# 5571596 (Arginine kinase) in Aedes aegypti

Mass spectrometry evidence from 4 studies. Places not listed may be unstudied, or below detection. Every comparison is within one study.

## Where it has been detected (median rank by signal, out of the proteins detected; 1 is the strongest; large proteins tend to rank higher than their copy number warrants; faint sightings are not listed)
  midgut [no. 17 of 2900 (1 study)]
  embryo (Aedes aegypti with Wolbachia pipientis) [no. 46 of 1000 (1 study)]
  Aag-2 cells [no. 54 of 1400 (1 study)]
  Aag-2 cells (Aedes aegypti with Chikungunya virus) [no. 56 of 1300 (1 study)]
  testis (Aedes aegypti with Wolbachia pipientis) [no. 80 of 2400 (1 study)]
  larva [no. 440 of 860 (1 study)]